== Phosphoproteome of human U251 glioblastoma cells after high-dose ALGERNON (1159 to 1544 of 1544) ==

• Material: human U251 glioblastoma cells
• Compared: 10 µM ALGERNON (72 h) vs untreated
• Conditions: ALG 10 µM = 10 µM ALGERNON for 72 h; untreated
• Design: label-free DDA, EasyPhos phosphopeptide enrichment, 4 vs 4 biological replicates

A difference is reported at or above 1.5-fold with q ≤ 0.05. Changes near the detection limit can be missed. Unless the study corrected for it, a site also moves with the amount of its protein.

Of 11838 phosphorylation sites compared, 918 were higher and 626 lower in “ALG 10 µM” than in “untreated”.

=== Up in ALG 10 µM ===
• DOCK5 S1834 [Q9H7D0] | 1.8×
• PTPN12 S468 [Q05209] | 1.8×
• NIBAN1 S633 [Q9BZQ8] | 1.8×
• EHBP1 S408 [Q8NDI1] | 1.8×
• DLGAP5 S662 [Q15398] | 1.8×
• WASF2 S296 [Q9Y6W5] | 1.8×
• CBX5 S92 [P45973] | 1.8×
• ASXL2 S562 [Q76L83] | 1.8×
• CD70 S6 [P32970] | 1.8×
• ANLN S562 [Q9NQW6] | 1.8×
• TMPO S306 [P42167] | 1.8×
• SKP2 S64 [Q13309] | 1.8×
• SLC46A1 S458 [Q96NT5] | 1.8×
• PANK1 S215 [Q8TE04] | 1.8×
• BPTF S1231 [Q12830] | 1.8×
• PTPN12 S689 [Q05209] | 1.8×
• TTK S321 [P33981] | 1.8×
• NES S564 [P48681] | 1.8×
• RTN4 S15 [Q9NQC3] | 1.8×
• ATRIP S239 [Q8WXE1] | 1.8×
• WRNIP1 S91 and/or S92 [Q96S55] | 1.8×
• MLPH S337 [Q9BV36] | 1.8×
• DTL T196 [Q9NZJ0] | 1.8×
• GTSE1 T485 [Q9NYZ3] | 1.8×
• GTSE1 S480 [Q9NYZ3] | 1.8×
• TNKS1BP1 S435 [Q9C0C2] | 1.8×
• IRS2 T520 [Q9Y4H2] | 1.8×
• EML4 S138 [Q9HC35] | 1.8×
• MAP1B S2271 [P46821] | 1.8×
• ILF3 S762 [Q12906] | 1.8×
• RAB11FIP5 S523 [Q9BXF6] | 1.8×
• MKI67 T1991 [P46013] | 1.8×
• CDK14 S95 [O94921] | 1.8×
• CASP8AP2 S940 [Q9UKL3] | 1.7×
• STX7 S126 [O15400] | 1.7×
• CAST S366 [P20810] | 1.7×
• SPAG9 S265 [O60271] | 1.7×
• MKI67 S2828 [P46013] | 1.7×
• ECT2 T359 [Q9H8V3] | 1.7×
• STX7 S129 [O15400] | 1.7×
• EHD4 S459 [Q9H223] | 1.7×
• IRF2BPL S659 [Q9H1B7] | 1.7×
• ERCC6 S158 [P0DP91] | 1.7×
• KIF18A S684 [Q8NI77] | 1.7×
• SPAG9 S268 [O60271] | 1.7×
• MARCKS T150 [P29966] | 1.7×
• RB1 T373 [P06400] | 1.7×
• CENPT S47 [Q96BT3] | 1.7×
• BCAS3 S570 [Q9H6U6] | 1.7×
• MCM4 S120 [P33991] | 1.7×
• RAB3IL1 S168 [Q8TBN0] | 1.7×
• LRRFIP1 S565 [Q32MZ4] | 1.7×
• MICAL3 S1701 [Q7RTP6] | 1.7×
• BUB1 S655 [O43683] | 1.7×
• PARP2 S34 [Q9UGN5] | 1.7×
• ADAM19 S802 [Q9H013] | 1.7×
• LIMA1 S692 [Q9UHB6] | 1.7×
• POLDIP3 S368 [Q9BY77] | 1.7×
• RNF113A S6 [O15541] | 1.7×
• CD70 S9 [P32970] | 1.7×
• GOLGA3 S1392 and/or T1396 [Q08378] | 1.7×
• NUP35 S259 [Q8NFH5] | 1.7×
• ANLN S927 [Q9NQW6] | 1.7×
• BAD S91 [Q92934] | 1.7×
• TBC1D5 S558 [Q92609] | 1.7×
• POLA2 T127 [Q14181] | 1.7×
• LMNA S22 [P02545] | 1.7×
• MAP1B S1852 [P46821] | 1.7×
• SRRM2 S2272 [Q9UQ35] | 1.7×
• LMO7 S873 [Q8WWI1] | 1.7×
• TANK S117 [Q92844] | 1.7×
• RIC8A S502 [Q9NPQ8] | 1.7×
• GTSE1 S499 [Q9NYZ3] | 1.7×
• DYNC1LI1 S398 [Q9Y6G9] | 1.7×
• NOC2L S56 [Q9Y3T9] | 1.7×
• BAZ1B S349 [Q9UIG0] | 1.7×
• CDC25B S375 [P30305] | 1.7×
• DNMT1 S714 [P26358] | 1.7×
• TRAF1 S66 [Q13077] | 1.7×
• DCP2 S311 [H0Y9T5] | 1.7×
• MSL3 S367 [Q8N5Y2] | 1.7×
• DNTTIP2 S434 [Q5QJE6] | 1.7×
• RB1 S811 [P06400] | 1.7×
• TOMM22 S15 [Q9NS69] | 1.7×
• SPATS2L T498 [Q9NUQ6] | 1.7×
• DYNC1LI2 S446 [O43237] | 1.7×
• NUP153 S516 [P49790] | 1.7×
• TONSL S719 [Q96HA7] | 1.7×
• IRS1 S270 [P35568] | 1.7×
• XRCC1 S241 [P18887] | 1.7×
• SPECC1 T142 [Q5M775] | 1.7×
• LSM14B S115 [Q9BX40] | 1.7×
• CCDC9 S390 [Q9Y3X0] | 1.7×
• ZEB1 S583 [P37275] | 1.7×
• INCENP S269 and/or S275 [Q9NQS7] | 1.7×
• EIF4G1 S1231 [Q04637] | 1.7×
• DNAJA1 S335 [P31689] | 1.7×
• RBM25 S683 [P49756] | 1.7×
• DDX39A T171 [O00148] | 1.7×
• RB1 S807 [P06400] | 1.7×
• RB1 T356 [P06400] | 1.7×
• CIT S1971 [O14578] | 1.7×
• AHCTF1 S1898 [Q8WYP5] | 1.7×
• IWS1 S351 [Q96ST2] | 1.7×
• NSUN2 S473 [Q08J23] | 1.7×
• ZNF462 S688 [Q96JM2] | 1.7×
• MKI67 S3128 [P46013] | 1.7×
• LIG1 S47 [P18858] | 1.7×
• PXN S130 [P49023] | 1.7×
• OBI1 S210 [Q5W0B1] | 1.7×
• INCENP S314 [Q9NQS7] | 1.7×
• PTBP1 S459 [P26599] | 1.7×
• INCENP S148 [Q9NQS7] | 1.7×
• PSMA5 S16 [P28066] | 1.7×
• NOC2L S49 [Q9Y3T9] | 1.7×
• MKI67 S1994 [P46013] | 1.7×
• NUP214 S1081 [P35658] | 1.7×
• C19orf47 S306 [Q8N9M1] | 1.7×
• SLC4A2 S243 [P04920] | 1.7×
• MARCKS S46 [P29966] | 1.7×
• NHSL1 S1467 [Q5SYE7] | 1.7×
• CDC42EP1 S113 [Q00587] | 1.7×
• OSBPL3 S437 [Q9H4L5] | 1.7×
• MICAL3 S1704 [Q7RTP6] | 1.7×
• NCOR1 T1386 [O75376] | 1.7×
• DDX21 S89 [Q9NR30] | 1.7×
• TGFB1I1 S143 [O43294] | 1.7×
• PAXX S148 [Q9BUH6] | 1.7×
• RIF1 S2144 [Q5UIP0] | 1.7×
• RRP1B S513 [Q14684] | 1.7×
• RIF1 S2172 and/or S2176 [Q5UIP0] | 1.7×
• PIP5K1A S458 [Q99755] | 1.7×
• FLNA S1084 [P21333] | 1.7×
• TCOF1 T983 [Q13428] | 1.7×
• MAP2K2 S23 [P36507] | 1.7×
• NUP35 S73 [Q8NFH5] | 1.7×
• SYNM S1181 [O15061] | 1.7×
• MAP7D1 S517 [Q3KQU3] | 1.7×
• RSL1D1 S427 [O76021] | 1.7×
• POLA1 S190 [P09884] | 1.7×
• CEP89 S40 and/or S44 [Q96ST8] | 1.7×
• ARHGAP31 S1251 [Q2M1Z3] | 1.7×
• NUP107 T55 [P57740] | 1.7×
• PRRC2B S563 [Q5JSZ5] | 1.7×
• FERMT2 S666 [Q96AC1] | 1.7×
• MSH6 S227 [P52701] | 1.7×
• CENPJ S759 [F6VUX8] | 1.7×
• WDR75 S796 [Q8IWA0] | 1.7×
• TMEM115 S320 [Q12893] | 1.7×
• PLEKHA3 S211 [Q9HB20] | 1.7×
• WDR62 S1070 [O43379] | 1.7×
• HMGXB4 S497 [Q9UGU5] | 1.7×
• KDM5A S204 [P29375] | 1.7×
• LASP1 T104 [Q14847] | 1.7×
• EFHD2 S74 [Q96C19] | 1.7×
• CEP89 S221 [Q96ST8] | 1.7×
• NAP1L4 T51 [Q99733] | 1.7×
• LRRFIP1 S564 [Q32MZ4] | 1.7×
• TNS3 S1154 [Q68CZ2] | 1.7×
• ADD2 S604 [P35612] | 1.7×
• CC2D1A T204 [Q6P1N0] | 1.7×
• IL1RAP S557 [Q9NPH3] | 1.7×
• NUP107 S58 and/or T64 [P57740] | 1.7×
• NPM1 S243 [P06748] | 1.6×
• TGFB1I1 S137 [O43294] | 1.6×
• NCOR1 S918 [O75376] | 1.6×
• MKI67 S1376 [P46013] | 1.6×
• LRP12 S652 [Q9Y561] | 1.6×
• PDE4B S197 [Q07343] | 1.6×
• NUSAP1 T182 [Q9BXS6] | 1.6×
• FRYL S844 [O94915] | 1.6×
• NFXL1 S65 [Q6ZNB6] | 1.6×
• MSH6 S137 [P52701] | 1.6×
• SLC4A2 S144 [P04920] | 1.6×
• CD2AP S510 [Q9Y5K6] | 1.6×
• NPM1 S254 [P06748] | 1.6×
• NUP214 S646 [P35658] | 1.6×
• MED1 S1192 [Q15648] | 1.6×
• KDM2A S869 [Q9Y2K7] | 1.6×
• KPNA3 S56 [O00505] | 1.6×
• NCAPD2 S1333 [Q15021] | 1.6×
• TCOF1 T249 [Q13428] | 1.6×
• VPS37A S18 [Q8NEZ2] | 1.6×
• OSBPL3 S410 [Q9H4L5] | 1.6×
• PGRMC2 S90 [O15173] | 1.6×
• NCL S67 [P19338] | 1.6×
• FOXK1 S223 [P85037] | 1.6×
• SMARCA4 S695 [P51532] | 1.6×
• CTNND1 T906 [O60716] | 1.6×
• LMNB2 S426 [Q03252] | 1.6×
• ANKLE2 S919 [Q86XL3] | 1.6×
• NUSAP1 S135 [Q9BXS6] | 1.6×
• TBC1D10B S687 [Q4KMP7] | 1.6×
• MKI67 S827 [P46013] | 1.6×
• PMS2CL S59 [Q68D20] | 1.6×
• KIF24 S909 [Q5T7B8] | 1.6×
• AKAP13 S2728 [Q12802] | 1.6×
• ATF7IP S852 [Q6VMQ6] | 1.6×
• SLAIN2 S456 [Q9P270] | 1.6×
• PABIR2 S137 and/or S141 [Q7Z309] | 1.6×
• GBF1 S1785 [Q92538] | 1.6×
• NUP35 T265 [Q8NFH5] | 1.6×
• GBF1 S1774 [Q92538] | 1.6×
• MAP4 S696 [P27816] | 1.6×
• FOXK1 S213 [P85037] | 1.6×
• HMGA1 S36 [P17096] | 1.6×
• NFIX S322 [Q14938] | 1.6×
• MTA1 S576 [Q13330] | 1.6×
• CD2AP S514 [Q9Y5K6] | 1.6×
• MARCKS S27 [P29966] | 1.6×
• SOS1 S1167 [Q07889] | 1.6×
• LIG3 S210 [P49916] | 1.6×
• CDYL S216 [Q9Y232] | 1.6×
• SLC26A6 S755 [Q9BXS9] | 1.6×
• MAX S2 and/or S11 [P61244] | 1.6×
• CC2D1A S208 [Q6P1N0] | 1.6×
• SCRIB S1232 [A0A0G2JNZ2] | 1.6×
• CCNE2 S21 [O96020] | 1.6×
• ORC1 T224 and/or T230 [Q13415] | 1.6×
• CHAF1B T433 [Q13112] | 1.6×
• SDC2 S187 [P34741] | 1.6×
• CDC25B S353 [P30305] | 1.6×
• SPECC1 S847 [Q5M775] | 1.6×
• FAM114A1 S200 [Q8IWE2] | 1.6×
• RECQL5 S727 [O94762] | 1.6×
• DNM1L S616 [O00429] | 1.6×
• KLC3 S502 [Q6P597] | 1.6×
• MCM3 S711 [P25205] | 1.6×
• SENP3 T176 [Q9H4L4] | 1.6×
• GSK3B T390 [P49841] | 1.6×
• MAP1B T2304 [P46821] | 1.6×
• CALU S69 [O43852] | 1.6×
• AHCTF1 S1541 [Q8WYP5] | 1.6×
• ARMC1 S246 [Q9NVT9] | 1.6×
• CDCA2 S756 [Q69YH5] | 1.6×
• MPLKIP Y45 [Q8TAP9] | 1.6×
• MPLKIP T51 [Q8TAP9] | 1.6×
• C9orf40 S69 [Q8IXQ3] | 1.6×
• UBE2O S836 [Q9C0C9] | 1.6×
• LIG1 T183 [P18858] | 1.6×
• TNKS1BP1 S1652 [Q9C0C2] | 1.6×
• RANBP1 S14 [P43487] | 1.6×
• ATXN2L S111 [Q8WWM7] | 1.6×
• APC S2270 [P25054] | 1.6×
• GATAD2A S548 [Q86YP4] | 1.6×
• CLIP2 S294 [Q9UDT6] | 1.6×
• MTFR1 S290 [Q15390] | 1.6×
• ATRX S1527 [P46100] | 1.6×
• RANBP1 T13 [P43487] | 1.6×
• PPP6R3 S579 [Q5H9R7] | 1.6×
• PLCB3 S926 [Q01970] | 1.6×
• PKN1 S562 [Q16512] | 1.6×
• DBF4 S381 [Q9UBU7] | 1.6×
• GRB10 S418 [Q13322] | 1.6×
• PLEC S1435 [Q15149] | 1.6×
• NUP35 T308 [Q8NFH5] | 1.6×
• DEK S51 [P35659] | 1.6×
• MTMR6 S561 [Q9Y217] | 1.6×
• MTA2 S435 [O94776] | 1.6×
• EPN1 S435 [Q9Y6I3] | 1.6×
• RANBP1 T15 [P43487] | 1.6×
• LRP12 T655 [Q9Y561] | 1.6×
• INPP5F S1103 [Q9Y2H2] | 1.6×
• TBC1D13 S184 [Q9NVG8] | 1.6×
• ANKLE2 S914 [Q86XL3] | 1.6×
• ITPR1 S1764 [Q14643] | 1.6×
• PDE1C S148 [Q14123] | 1.6×
• INCENP S119 [Q9NQS7] | 1.6×
• AHCTF1 T1808 [Q8WYP5] | 1.6×
• KDM3A S264 [F5H070] | 1.6×
• ERBIN S857 [Q96RT1] | 1.6×
• AFDN S1696 [P55196] | 1.6×
• KDM3A S463 [F5H070] | 1.6×
• OBSL1 S10 [O75147] | 1.6×
• PPFIBP1 S794 [Q86W92] | 1.6×
• OSBPL3 S372 [Q9H4L5] | 1.6×
• TJP1 T354 [Q07157] | 1.6×
• ADD2 S11 [P35612] | 1.6×
• TPR S1185 [P12270] | 1.6×
• RETREG3 S320 [Q86VR2] | 1.6×
• FANCE S210 [Q9HB96] | 1.6×
• LRWD1 S243 [Q9UFC0] | 1.6×
• DNMBP S359 [Q6XZF7] | 1.6×
• TOPBP1 S888 [Q92547] | 1.6×
• HAUS6 T584 [Q7Z4H7] | 1.6×
• CUEDC2 S110 [Q9H467] | 1.6×
• TMPO S385 [P42167] | 1.6×
• VCPIP1 T761 [Q96JH7] | 1.5×
• EIF3F S258 [O00303] | 1.5×
• KCNMA1 S982 [Q12791] | 1.5×
• ASAP1 S726 [Q9ULH1] | 1.5×
• ADARB1 S26 [P78563] | 1.5×
• OSBPL11 T27 [Q9BXB4] | 1.5×
• MFF T137 [Q9GZY8] | 1.5×
• MAP7D1 S483 [Q3KQU3] | 1.5×
• PWWP2A S525 [Q96N64] | 1.5×
• SLC16A2 T80 [P36021] | 1.5×
• PRRC2C S2105 [Q9Y520] | 1.5×
• FAM193A S1435 [A0A1B0GVL4] | 1.5×
• MSH6 S14 [P52701] | 1.5×
• ORC2 T226 [Q13416] | 1.5×
• RANBP2/RGPD4/RGPD5 S1993 [P49792] | 1.5×
• STIP1 S481 [P31948] | 1.5×
• PTK2 S910 [Q05397] | 1.5×
• NCAPH2 S284 [Q6IBW4] | 1.5×
• MAP1B S1899 [P46821] | 1.5×
• ELAVL1 S202 [Q15717] | 1.5×
• PCNP T139 [Q8WW12] | 1.5×
• EIF1AD S155 and/or S159 [Q8N9N8] | 1.5×
• BAD S25 [Q92934] | 1.5×
• SP2 S78 [Q02086] | 1.5×
• STK10 T952 [O94804] | 1.5×
• SLC20A1 S335 [Q8WUM9] | 1.5×
• INCENP S263 [Q9NQS7] | 1.5×
• MKI67 S2344 [P46013] | 1.5×
• RBL1 S640 [P28749] | 1.5×
• CLN6 S31 [Q9NWW5] | 1.5×
• CLCC1 S509 [Q96S66] | 1.5×
• UCK1 S253 [Q9HA47] | 1.5×
• CCDC9 S386 [Q9Y3X0] | 1.5×
• TXNDC9 S188 [O14530] | 1.5×
• IFFO2 S333 [Q5TF58] | 1.5×
• MTCL1 S87 [Q9Y4B5] | 1.5×
• PTPN14 S620 [Q15678] | 1.5×
• POLR1F S316 [Q3B726] | 1.5×
• MKI67 S2708 [P46013] | 1.5×
• CAMSAP2 S1276 and/or T1279 [Q08AD1] | 1.5×
• BRIP1 S1237 [Q9BX63] | 1.5×
• MARCKS T143 [P29966] | 1.5×
• BRCA1 S1524 [P38398] | 1.5×
• EI24 S326 [O14681] | 1.5×
• EI24 S330 [O14681] | 1.5×
• USP16 S552 [Q9Y5T5] | 1.5×
• SORBS3 S348 [O60504] | 1.5×
• KIF4A T799 [O95239] | 1.5×
• INPP5F S940 [Q9Y2H2] | 1.5×
• ANLN S72 [Q9NQW6] | 1.5×
• ARHGDIA S24 [P52565] | 1.5×
• NEDD4L S448 [Q96PU5] | 1.5×

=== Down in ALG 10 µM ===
• PHF3 S1722 [Q92576] | 1.5×
• PSD4 S1019 [Q8NDX1] | 1.5×
• PSD4 S1020 [Q8NDX1] | 1.5×
• CDC42EP4 S118 [Q9H3Q1] | 1.5×
• MAP2 S1790 [P11137] | 1.5×
• KANK2 S375 [Q63ZY3] | 1.5×
• SRSF5 S253 [Q13243] | 1.5×
• MEX3C S537 and/or T541 [Q5U5Q3] | 1.5×
• RING1 S229 [Q06587] | 1.5×
• ARID1A S698 [O14497] | 1.5×
• KIF13A S1287 [Q9H1H9] | 1.5×
• NAV3 S1186 [Q8IVL0] | 1.5×
• SIRT2 S23 [Q8IXJ6] | 1.5×
• SIRT2 S25 [Q8IXJ6] | 1.5×
• AHNAK S5731 [Q09666] | 1.5×
• EEPD1 S173 [Q7L9B9] | 1.5×
• NPY1R S368 [P25929] | 1.5×
• LEMD3 S261 [Q9Y2U8] | 1.5×
• ABCC3 S911 [O15438] | 1.5×
• LARP6 S451 [Q9BRS8] | 1.5×
• SASH1 S248 [O94885] | 1.5×
• TJP2 S174 [Q9UDY2] | 1.5×
• ADD1 S586 [P35611] | 1.5×
• PRKD3 S41 [O94806] | 1.5×
• EIF4G3 T168 [O43432] | 1.5×
• CLASP2 S360 [O75122] | 1.5×
• IGF2R S2484 [P11717] | 1.5×
• KIF13A S1698 [Q9H1H9] | 1.5×
• MAP1A S1675 [P78559] | 1.5×
• HP1BP3 S441 and/or S442 and/or S446 [Q5SSJ5] | 1.5×
• SLC16A3 T460 [O15427] | 1.5×
• SRRM2 T848 [Q9UQ35] | 1.5×
• ZNF316 S10 [A6NFI3] | 1.5×
• MDC1 S882 [Q14676] | 1.5×
• IRF2BP1 S436 [Q8IU81] | 1.5×
• NCOR2 T156 [Q9Y618] | 1.5×
• CHMP3 S200 [Q9Y3E7] | 1.5×
• CCDC88A S237 [Q3V6T2] | 1.5×
• VCAN S1351 [P13611] | 1.5×
• AHNAK S5854 [Q09666] | 1.5×
• TP53BP1 S1094 [Q12888] | 1.5×
• HUWE1 S3816 [Q7Z6Z7] | 1.5×
• PLCD3 S496 [Q8N3E9] | 1.5×
• CBX3 S176 [Q13185] | 1.5×
• SPTAN1 S1217 [Q13813] | 1.5×
• MAP2 S1787 [P11137] | 1.5×
• LMO7 S1593 [Q8WWI1] | 1.5×